## PHKG1 – phosphorylase kinase, gamma 1 (muscle) in Equus caballus [ENSECAP00000004911]

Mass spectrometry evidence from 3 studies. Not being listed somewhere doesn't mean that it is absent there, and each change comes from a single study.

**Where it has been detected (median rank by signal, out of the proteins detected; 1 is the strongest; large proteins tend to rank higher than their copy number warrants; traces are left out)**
right atrium [#1500 of 3900 (2 studies, 1300 to 1700)]
left atrium [#1400 of 3100 (3 studies, 1100 to 2400)]
right ventricle [#2000 of 4600 (1 study)]
left ventricle [#2000 of 3600 (2 studies, 1600 to 2300)]